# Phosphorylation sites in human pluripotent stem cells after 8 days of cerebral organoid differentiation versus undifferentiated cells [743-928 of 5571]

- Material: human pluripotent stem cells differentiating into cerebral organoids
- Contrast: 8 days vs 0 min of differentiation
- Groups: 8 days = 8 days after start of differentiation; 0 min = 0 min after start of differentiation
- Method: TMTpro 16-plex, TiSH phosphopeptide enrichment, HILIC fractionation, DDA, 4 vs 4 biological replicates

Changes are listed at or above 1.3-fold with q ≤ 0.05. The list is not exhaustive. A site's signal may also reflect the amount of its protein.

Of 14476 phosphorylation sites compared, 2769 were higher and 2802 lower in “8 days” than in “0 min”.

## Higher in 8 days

| gene | residue | protein id | description | fold change | replicates agreeing |
| --- | --- | --- | --- | --- | --- |
| PAK2 | S152 | Q13177 | Serine/threonine-protein kinase PAK 2 | 3.1× | 3/3 |
| DACT3 | T270 | Q96B18 | Dapper homolog 3 | 3.1× | 4/4 |
| NEO1 | T1404 | Q92859 | Neogenin | 3.1× | 2/2 |
| MAP1B | S544 | P46821 | Microtubule-associated protein 1B | 3.1× | 2/2 |
| EPB41 | S542 | P11171 | Protein 4.1 | 3× | 4/4 |
| ARHGEF17 | S946 | Q96PE2 | Rho guanine nucleotide exchange factor 17 | 3× | 2/2 |
| PLXDC2 | S506 | Q6UX71 | Plexin domain-containing protein 2 | 3× | 4/4 |
| EPB41 | T559 | P11171 | Protein 4.1 | 3× | 3/3 |
| LARP7 | S261 | Q4G0J3 | La-related protein 7 | 3× | 4/4 |
| TTYH1 | S448 | Q9H313 | Protein tweety homolog 1 | 3× | 2/2 |
| PLEKHG2 | S482 | Q9H7P9 | Pleckstrin homology domain-containing family G member 2 | 3× | 2/2 |
| ROCK2 | S1374 | O75116 | Rho-associated protein kinase 2 | 3× | 2/2 |
| ENSA | S109 | O43768 | Alpha-endosulfine | 3× | 4/4 |
| ZFP91-CNTF | S101 | A0A0A6YYC7 | E3 ubiquitin-protein ligase ZFP91 | 3× | 4/4 |
| NHSL1 | S1377 | Q5SYE7 | NHS-like protein 1 | 3× | 4/4 |
| BNIP3L | S120 | O60238 | BCL2/adenovirus E1B 19 kDa protein-interacting protein 3-like | 3× | 3/3 |
| INPP5F | S123 | Q9Y2H2 | Phosphatidylinositide phosphatase SAC2 | 3× | 2/2 |
| ANK2 | S1855 | Q01484 | Ankyrin-2 | 3× | 3/3 |
| MPRIP | S540 | Q6WCQ1 | Myosin phosphatase Rho-interacting protein | 3× | 3/3 |
| DOCK6 | T182 | Q96HP0 | Dedicator of cytokinesis protein 6 | 3× | 2/2 |
| ITGA7 | S1150 | Q13683 | Integrin alpha-7 | 3× | 4/4 |
| USP6NL | S405 | Q92738 | USP6 N-terminal-like protein | 3× | 2/2 |
| CLGN | S581 | O14967 | Calmegin | 2.9× | 2/2 |
| SLC39A10 | T540 | Q9ULF5 | Zinc transporter ZIP10 | 2.9× | 4/4 |
| LCA5 | S7 | Q86VQ0 | Lebercilin | 2.9× | 3/3 |
| HECW2 | S1040 | Q9P2P5 | E3 ubiquitin-protein ligase HECW2 | 2.9× | 3/3 |
| AKAP12 | S120 | Q02952 | A-kinase anchor protein 12 | 2.9× | 2/2 |
| MAP1B | T1788 | P46821 | Microtubule-associated protein 1B | 2.9× | 4/4 |
| ZBTB37 | T156 | Q5TC79 | Zinc finger and BTB domain-containing protein 37 | 2.9× | 4/4 |
| MAP4K5 | S335 | Q9Y4K4 | Mitogen-activated protein kinase kinase kinase kinase 5 | 2.9× | 4/4 |
| PPP1R3E | S66 | Q9H7J1 | Protein phosphatase 1 regulatory subunit 3E | 2.9× | 4/4 |
| HOMER3 | S256 | Q9NSC5 | Homer protein homolog 3 | 2.9× | 4/4 |
| ATP2B1 | T1165 | P20020 | Plasma membrane calcium-transporting ATPase 1 | 2.9× | 2/2 |
| LMNB2 | S420 | Q03252 | Lamin-B2 | 2.9× | 3/3 |
| CDK14 | S24 | O94921 | Cyclin-dependent kinase 14 | 2.9× | 3/3 |
| SORBS1 | S465 | Q9BX66 | Sorbin and SH3 domain-containing protein 1 | 2.9× | 2/2 |
| DOCK7 | S1432 | Q96N67 | Dedicator of cytokinesis protein 7 | 2.9× | 2/2 |
| KHDRBS1 | S20 | Q07666 | KH domain-containing, RNA-binding, signal transduction-associated protein 1 | 2.9× | 4/4 |
| BCL9 | T115 | O00512 | B-cell CLL/lymphoma 9 protein | 2.9× | 4/4 |
| AFAP1 | S668 | Q8N556 | Actin filament-associated protein 1 | 2.9× | 4/4 |
| SOGA3 | S41 | E9PJP2 | Protein SOGA3 | 2.9× | 4/4 |
| PDCD4 | S76 | Q53EL6 | Programmed cell death protein 4 | 2.9× | 4/4 |
| POMT2 | S41 | Q9UKY4 | Protein O-mannosyl-transferase 2 | 2.8× | 4/4 |
| IKZF4 | S491 | Q9H2S9 | Zinc finger protein Eos | 2.8× | 3/3 |
| ZNF800 | S647 | Q2TB10 | Zinc finger protein 800 | 2.8× | 4/4 |
| TPBG | S418 | Q13641 | Trophoblast glycoprotein | 2.8× | 4/4 |
| CIRBP | S148 | Q14011 | Cold-inducible RNA-binding protein | 2.8× | 4/4 |
| KCNK10 | S388 | P57789 | Potassium channel subfamily K member 10 | 2.8× | 2/2 |
| NEFM | S30 | P07197 | Neurofilament medium polypeptide | 2.8× | 3/3 |
| ANP32A | T15 | P39687 | Acidic leucine-rich nuclear phosphoprotein 32 family member A | 2.8× | 4/4 |
| CENPV | S47 | Q7Z7K6 | Centromere protein V | 2.8× | 4/4 |
| SCAF11 | S796 | Q99590 | Protein SCAF11 | 2.8× | 3/3 |
| PRRC2A | S920 | P48634 | Protein PRRC2A | 2.8× | 4/4 |
| CBARP | S621 | Q8N350 | Voltage-dependent calcium channel beta subunit-associated regulatory protein | 2.8× | 4/4 |
| EPHA7 | Y597 | Q15375 | Ephrin type-A receptor 7 | 2.8× | 2/2 |
| DIP2B | S100 | Q9P265 | Disco-interacting protein 2 homolog B | 2.8× | 4/4 |
| KIF21A | S854 | Q7Z4S6 | Kinesin-like protein KIF21A | 2.8× | 4/4 |
| HLCS | S79 | P50747 | Biotin--protein ligase | 2.8× | 4/4 |
| MAP1A | T2105 | P78559 | Microtubule-associated protein 1A | 2.8× | 4/4 |
| LARP7 | T338 | Q4G0J3 | La-related protein 7 | 2.8× | 4/4 |
| MYO9B | S1354 | Q13459 | Unconventional myosin-IXb | 2.8× | 3/3 |
| CLASP1 | S674 | Q7Z460 | CLIP-associating protein 1 | 2.8× | 3/3 |
| GPCPD1 | S175 | Q9NPB8 | Glycerophosphocholine phosphodiesterase GPCPD1 | 2.8× | 4/4 |
| PALM | S124 | O75781 | Paralemmin-1 | 2.8× | 4/4 |
| RASSF8 | S129 | Q8NHQ8 | Ras association domain-containing protein 8 | 2.8× | 4/4 |
| MAP1A | S909 | P78559 | Microtubule-associated protein 1A | 2.8× | 2/2 |
| MARCKSL1 | T148 | P49006 | MARCKS-related protein | 2.8× | 4/4 |
| PKP4 | S290 | Q99569 | Plakophilin-4 | 2.8× | 4/4 |
| NRG1 | S228 | F6RJN6 | Pro-neuregulin-1, membrane-bound isoform | 2.8× | 4/4 |
| DCLK1 | S172 | O15075 | Serine/threonine-protein kinase DCLK1 | 2.8× | 2/2 |
| NEBL | S953 | O76041 | Nebulette | 2.8× | 2/2 |
| PSD3 | S562 | Q9NYI0 | PH and SEC7 domain-containing protein 3 | 2.8× | 2/2 |
| RIMBP3 | S314 | Q9UFD9 | RIMS-binding protein 3A | 2.8× | 2/2 |
| MAP2 | S1353 | P11137 | Microtubule-associated protein 2 | 2.8× | 4/4 |
| SCRIB | S1378 | A0A0G2JNZ2 | Protein scribble homolog | 2.8× | 3/3 |
| MAP1B | T1302 | P46821 | Microtubule-associated protein 1B | 2.7× | 3/3 |
| HDGF | S202 | P51858 | Hepatoma-derived growth factor | 2.7× | 4/4 |
| EPB41L3 | T492 | Q9Y2J2 | Band 4.1-like protein 3 | 2.7× | 4/4 |
| PCDHGA2 | T903 | Q9Y5H1 | Protocadherin gamma-A2 | 2.7× | 2/2 |
| PALM | S116 | O75781 | Paralemmin-1 | 2.7× | 4/4 |
| GRIP2 | S38 | Q9C0E4 | Glutamate receptor-interacting protein 2 | 2.7× | 2/2 |
| ZNF800 | S595 | Q2TB10 | Zinc finger protein 800 | 2.7× | 2/2 |
| ARHGEF12 | S1288 | Q9NZN5 | Rho guanine nucleotide exchange factor 12 | 2.7× | 2/2 |
| ZNF219 | T106 | Q9P2Y4 | Zinc finger protein 219 | 2.7× | 4/4 |
| SHROOM3 | S1221 | Q8TF72 | Protein Shroom3 | 2.7× | 3/3 |
| CLASP1 | S684 | Q7Z460 | CLIP-associating protein 1 | 2.7× | 4/4 |
| KLC2 | S151 | Q9H0B6 | Kinesin light chain 2 | 2.7× | 3/3 |
| CTNND2 | S1065 | Q9UQB3 | Catenin delta-2 | 2.7× | 4/4 |
| ZBTB38 | S244 | Q8NAP3 | Zinc finger and BTB domain-containing protein 38 | 2.7× | 2/2 |
| ZBTB37 | S310 | Q5TC79 | Zinc finger and BTB domain-containing protein 37 | 2.7× | 3/3 |
| PHF8 | S1021 | Q9UPP1 | Histone lysine demethylase PHF8 | 2.7× | 4/4 |
| CIRBP | S146 | Q14011 | Cold-inducible RNA-binding protein | 2.7× | 2/2 |
| NOL4L | S130 | Q96MY1 | Nucleolar protein 4-like | 2.7× | 4/4 |

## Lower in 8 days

| gene | site | accession | description | fold change | replicates agreeing |
| --- | --- | --- | --- | --- | --- |
| MYC | S77 | P01106 | Myc proto-oncogene protein | 2.3× | 3/3 |
| MKI67 | S2827 | P46013 | Proliferation marker protein Ki-67 | 2.3× | 4/4 |
| ANKRD17 | S1940 | O75179 | Ankyrin repeat domain-containing protein 17 | 2.3× | 4/4 |
| NOLC1 | S508 | Q14978 | Nucleolar and coiled-body phosphoprotein 1 | 2.3× | 4/4 |
| MTCL1 | S1661 | Q9Y4B5 | Microtubule cross-linking factor 1 | 2.3× | 4/4 |
| DDX21 | S121 | Q9NR30 | Nucleolar RNA helicase 2 | 2.3× | 4/4 |
| SEMA6D | S734 | Q8NFY4 | Semaphorin-6D | 2.3× | 4/4 |
| LSR | S556 | Q86X29 | Lipolysis-stimulated lipoprotein receptor | 2.3× | 4/4 |
| KIF20B | S1658 | Q96Q89 | Kinesin-like protein KIF20B | 2.3× | 2/2 |
| THEMIS2 | S567 | Q5TEJ8 | Protein THEMIS2 | 2.3× | 4/4 |
| HDLBP | S944 | Q00341 | Vigilin | 2.3× | 4/4 |
| KRT8 | S24 | P05787 | Keratin, type II cytoskeletal 8 | 2.3× | 4/4 |
| CLDN6 | Y214 | P56747 | Claudin-6 | 2.3× | 2/2 |
| TNK1 | S502 | Q13470 | Non-receptor tyrosine-protein kinase TNK1 | 2.3× | 3/3 |
| RIF1 | S1422 | Q5UIP0 | Telomere-associated protein RIF1 | 2.3× | 4/4 |
| CARMIL1 | S122 | Q5VZK9 | F-actin-uncapping protein LRRC16A | 2.3× | 4/4 |
| BUB1 | S655 | O43683 | Mitotic checkpoint serine/threonine-protein kinase BUB1 | 2.3× | 4/4 |
| LMNA | S392 | P02545 | Prelamin-A/C | 2.3× | 4/4 |
| SLC16A1 | S483 | P53985 | Monocarboxylate transporter 1 | 2.3× | 4/4 |
| MAP7 | S365 | Q14244 | Ensconsin | 2.3× | 4/4 |
| EP400 | T2294 | Q96L91 | E1A-binding protein p400 | 2.3× | 4/4 |
| DIAPH3 | S1093 | Q9NSV4 | Protein diaphanous homolog 3 | 2.3× | 4/4 |
| DNTTIP2 | T341 | Q5QJE6 | Deoxynucleotidyltransferase terminal-interacting protein 2 | 2.3× | 4/4 |
| DSG2 | T784 | Q14126 | Desmoglein-2 | 2.3× | 4/4 |
| KIF23 | S814 | Q02241 | Kinesin-like protein KIF23 | 2.3× | 4/4 |
| REPS2 | S549 | Q8NFH8 | RalBP1-associated Eps domain-containing protein 2 | 2.3× | 2/2 |
| RNF26 | S335 | Q9BY78 | E3 ubiquitin-protein ligase RNF26 | 2.3× | 2/2 |
| LECT1 | S11 | E9PKI9 | Leukocyte cell-derived chemotaxin 1 | 2.3× | 4/4 |
| EZR | S539 | P15311 | Ezrin | 2.3× | 2/2 |
| PPRC1 | S548 | Q5VV67 | Peroxisome proliferator-activated receptor gamma coactivator-related protein 1 | 2.3× | 3/3 |
| TJP2 | S986 | Q9UDY2 | Tight junction protein 2 | 2.3× | 4/4 |
| SLC38A1 | S56 | Q9H2H9 | Sodium-coupled neutral amino acid symporter 1 | 2.3× | 4/4 |
| CLK1 | S36 | P49759 | Dual specificity protein kinase CLK1 | 2.3× | 3/3 |
| SALL1 | S941 | Q9NSC2 | Sal-like protein 1 | 2.3× | 4/4 |
| TCOF1 | T1270 | Q13428 | Treacle protein | 2.3× | 4/4 |
| LMNA | S390 | P02545 | Prelamin-A/C | 2.3× | 4/4 |
| NOP56 | S554 | O00567 | Nucleolar protein 56 | 2.3× | 4/4 |
| WDR43 | S77 | Q15061 | WD repeat-containing protein 43 | 2.3× | 4/4 |
| ZNF687 | S433 | Q8N1G0 | Zinc finger protein 687 | 2.3× | 3/3 |
| L1TD1 | S737 | Q5T7N2 | LINE-1 type transposase domain-containing protein 1 | 2.3× | 2/2 |
| CRYBG1 | S483 | Q9Y4K1 | Beta/gamma crystallin domain-containing protein 1 | 2.3× | 4/4 |
| NUFIP2 | T220 | Q7Z417 | FMR1-interacting protein NUFIP2 | 2.3× | 2/2 |
| RRBP1 | S533 | Q9P2E9 | Ribosome-binding protein 1 | 2.3× | 4/4 |
| TCOF1 | S156 | Q13428 | Treacle protein | 2.3× | 4/4 |
| TRA2A | S50 | Q13595 | Transformer-2 protein homolog alpha | 2.3× | 2/2 |
| FOXO1 | S329 | Q12778 | Forkhead box protein O1 | 2.3× | 4/4 |
| CHTF18 | S222 | Q8WVB6 | Chromosome transmission fidelity protein 18 homolog | 2.3× | 3/3 |
| TNK1 | S96 | Q13470 | Non-receptor tyrosine-protein kinase TNK1 | 2.3× | 2/2 |
| SH3BP4 | S248 | Q9P0V3 | SH3 domain-binding protein 4 | 2.3× | 4/4 |
| DTL | T429 | Q9NZJ0 | Denticleless protein homolog | 2.3× | 4/4 |
| SLFN13 | S170 | Q68D06 | Schlafen family member 13 | 2.3× | 4/4 |
| MIS18BP1 | S365 | Q6P0N0 | Mis18-binding protein 1 | 2.3× | 3/3 |
| JARID2 | S455 | Q92833 | Protein Jumonji | 2.3× | 4/4 |
| MAN2A1 | S80 | Q16706 | Alpha-mannosidase 2 | 2.3× | 3/3 |
| ZSCAN10 | S27 | Q96SZ4 | Zinc finger and SCAN domain-containing protein 10 | 2.3× | 4/4 |
| HMGA1 | T78 | P17096 | High mobility group protein HMG-I/HMG-Y | 2.2× | 4/4 |
| USP36 | S513 | Q9P275 | Ubiquitin carboxyl-terminal hydrolase 36 | 2.2× | 4/4 |
| SORBS1 | S472 | Q9BX66 | Sorbin and SH3 domain-containing protein 1 | 2.2× | 3/3 |
| NOP2 | S786 | P46087 | 28S rRNA (cytosine(4447)-C(5))-methyltransferase | 2.2× | 4/4 |
| ZNF93 | T616 | P35789 | Zinc finger protein 93 | 2.2× | 2/2 |
| ARHGEF19 | S129 | Q8IW93 | Rho guanine nucleotide exchange factor 19 | 2.2× | 3/3 |
| UBAP2 | S473 | Q5T6F2 | Ubiquitin-associated protein 2 | 2.2× | 4/4 |
| PPRC1 | S547 | Q5VV67 | Peroxisome proliferator-activated receptor gamma coactivator-related protein 1 | 2.2× | 3/3 |
| USP8 | S434 | P40818 | Ubiquitin carboxyl-terminal hydrolase 8 | 2.2× | 3/3 |
| SRRM2 | S973 | Q9UQ35 | Serine/arginine repetitive matrix protein 2 | 2.2× | 4/4 |
| ERBB2 | T1166 | P04626 | Receptor tyrosine-protein kinase erbB-2 | 2.2× | 4/4 |
| ORC1 | T337 | Q13415 | Origin recognition complex subunit 1 | 2.2× | 2/2 |
| CARMIL1 | T916 | Q5VZK9 | F-actin-uncapping protein LRRC16A | 2.2× | 2/2 |
| PSIP1 | T141 | O75475 | PC4 and SFRS1-interacting protein | 2.2× | 4/4 |
| SLC38A1 | S49 | Q9H2H9 | Sodium-coupled neutral amino acid symporter 1 | 2.2× | 4/4 |
| CNKSR2 | S390 | Q8WXI2 | Connector enhancer of kinase suppressor of ras 2 | 2.2× | 3/3 |
| ARHGAP4 | T897 | P98171 | Rho GTPase-activating protein 4 | 2.2× | 4/4 |
| SEC23IP | S728 | Q9Y6Y8 | SEC23-interacting protein | 2.2× | 4/4 |
| SH3BP4 | S246 | Q9P0V3 | SH3 domain-binding protein 4 | 2.2× | 4/4 |
| CD2AP | S514 | Q9Y5K6 | CD2-associated protein | 2.2× | 4/4 |
| KATNIP | S777 | O60303 | Katanin-interacting protein | 2.2× | 3/3 |
| RRP15 | S226 | Q9Y3B9 | RRP15-like protein | 2.2× | 4/4 |
| BAIAP2L1 | T276 | Q9UHR4 | BAR/IMD domain-containing adapter protein 2-like 1 | 2.2× | 4/4 |
| HMMR | S65 | O75330 | Hyaluronan mediated motility receptor | 2.2× | 3/3 |
| POLR1G | S285 | O15446 | DNA-directed RNA polymerase I subunit RPA34 | 2.2× | 4/4 |
| DNMT3B | S136 | Q9UBC3 | DNA (cytosine-5)-methyltransferase 3B | 2.2× | 4/4 |
| EEF2K | S464 | O00418 | Eukaryotic elongation factor 2 kinase | 2.2× | 3/3 |
| MYO1E | S736 | Q12965 | Unconventional myosin-Ie | 2.2× | 3/3 |
| FOXA3 | S181 | P55318 | Hepatocyte nuclear factor 3-gamma | 2.2× | 3/3 |
| CENPC | S684 | Q03188 | Centromere protein C | 2.2× | 3/3 |
| RRBP1 | T275 | Q9P2E9 | Ribosome-binding protein 1 | 2.2× | 4/4 |
| ESF1 | S153 | Q9H501 | ESF1 homolog | 2.2× | 4/4 |
| POLR3G | T133 | O15318 | DNA-directed RNA polymerase III subunit RPC7 | 2.2× | 4/4 |
| QSOX2 | S578 | Q6ZRP7 | Sulfhydryl oxidase 2 | 2.2× | 3/3 |
| CLDN6 | S203 | P56747 | Claudin-6 | 2.2× | 4/4 |
| CD44 | S706 | P16070 | CD44 antigen | 2.2× | 4/4 |
| PCDH1 | S918 | Q08174 | Protocadherin-1 | 2.2× | 2/2 |
| SQSTM1 | S272 | Q13501 | Sequestosome-1 | 2.2× | 4/4 |